== Compounds identified by LC-MS/MS in organic soybeans (Glycine max) ==

Organic soybeans were extracted with ethanol and analysed by reversed-phase liquid chromatography and tandem mass spectrometry in positive mode. Metabolites were named by comparing fragment spectra to reference libraries, so only a few compounds are identified.

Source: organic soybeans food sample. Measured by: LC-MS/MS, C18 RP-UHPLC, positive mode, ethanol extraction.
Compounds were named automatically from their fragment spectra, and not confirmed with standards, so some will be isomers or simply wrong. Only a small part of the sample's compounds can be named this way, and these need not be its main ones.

12-Hydroxyjasmonic acid; Glu-Tyr; Glycerophosphocholine; Phenylalanine; Tryptophan.

The aromatic amino acids and the dipeptide Glu-Tyr are consistent with a protein-rich seed, and glycerophosphocholine is a breakdown product of membrane lipids. 12-Hydroxyjasmonic acid derives from the plant hormone jasmonic acid.